**CCDC136 – Coiled-coil domain-containing protein 136, Homo sapiens**

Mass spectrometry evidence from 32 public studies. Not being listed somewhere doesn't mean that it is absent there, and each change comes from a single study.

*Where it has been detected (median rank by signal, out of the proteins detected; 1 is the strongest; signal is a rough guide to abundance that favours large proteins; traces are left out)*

• sperm | no. 420 of 3300 (8 studies, middle half 240 to 600)
• pancreatic cancer cells | no. 1000 of 6300 (1 study)
• chorionic villi | no. 650 of 1500 (1 study)
• white matter | no. 2100 of 6900 (1 study)
• prefrontal cortex | no. 2800 of 8500 (1 study)
• cerebellum | no. 1900 of 3800 (3 studies, 300 to 2700)
• entorhinal cortex | no. 2200 of 4800 (1 study)
• CA1 region of hippocampus | no. 2400 of 5300 (1 study)
• premotor cortex | no. 2100 of 3700 (1 study)
• testis | no. 2800 of 5700 (1 study)
• cortical organoids | no. 3100 of 6100 (1 study)
• perirhinal cortex | no. 2800 of 4900 (1 study)
• occipital cortex | no. 2500 of 3800 (1 study)
• hippocampus | no. 3000 of 5000 (2 studies, 2700 to 3300)
• cerebral cortex | no. 3300 of 5500 (4 studies, 280 to 4000)
• temporal cortex | no. 3300 of 5300 (1 study)

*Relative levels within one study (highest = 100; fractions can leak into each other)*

• TANOUE cells 100, PEER cells 72, MOLT-14 cells 58, COG-LL-317 cells 57, down to RPMI-8402 cells 17
• fractions of HEK293T cells: REEP5-positive ER membrane vesicles 100, microsomes 23, whole 15
• fractions of HEK293T cells: SEC61b-positive ER membrane vesicles 100, microsomes 27, whole 18

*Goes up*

• 10-week cortical organoids differentiated from human induced pluripotent stem cells vs human induced pluripotent stem cells (UCLiOO017-A-1 line) | cortical organoids (IDMA medium) vs undifferentiated iPSCs | quantified only in IDMA organoid (n=3)
• 10-week cortical organoids differentiated from human induced pluripotent stem cells vs human induced pluripotent stem cells (UCLiOO017-A-1 line) | cortical organoids (BrainPhys medium) vs undifferentiated iPSCs | quantified only in BrainPhys organoid (n=3)
• human HEK293T cells | MG132 vs DMSO in complete medium | 2.8-fold (n=4)
• human HEK293T cells | MLN4924 vs DMSO in complete medium | 1.8-fold (n=4)
• human HEK293T cells | MG132 vs DMSO in cysteine-free medium | 1.8-fold (n=4)
• human iPSC-derived cells carrying doxycycline-inducible NGN2, cultured feeder-free | day 7 of neuronal induction vs undifferentiated iPSCs | quantified only in Day 7 neurons (n=3)
• human iPSC-derived cells carrying doxycycline-inducible NGN2, cultured feeder-free | day 14 of neuronal induction vs undifferentiated iPSCs | quantified only in Day 14 neurons (n=3)
• human ReNcell neural stem cells differentiated into neurons | day 3 vs day 0 of neuronal induction, 2D culture | 1.6-fold (n=2)
• human ReNcell neural stem cells differentiated into neurons | day 8 vs day 0 of neuronal induction, 2D culture | 2.2-fold (n=2)
• human ReNcell neural stem cells differentiated into neurons | day 18 vs day 0 of neuronal induction, 2D culture | 2-fold (n=2)
• human ReNcell neural stem cells differentiated into neurons | day 18 vs day 0 of neuronal induction, 3D culture | 1.9-fold (n=2)
• human SK-ES-1 Ewing sarcoma cells with doxycycline-inducible EWSR1-FLI1 shRNA | doxycycline-induced EWSR1-FLI1 knockdown vs untreated | 1.7-fold (n=3)

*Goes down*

• frontal cortex tissue homogenates from human donors | Alzheimer's disease (Braak 4-6) vs non-demented controls (Braak 0-3) | 1.5-fold (n=30)

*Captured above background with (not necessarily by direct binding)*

• APEX2 proximity-labelling streptavidin pull-downs from human U2OS Flp-In T-REx cells expressing mitochondria-anchored FRB-FIS1 | APEX2-ULK1-K46I vs APEX2 alone, both tethered to mitochondria | 3.9-fold (n=3)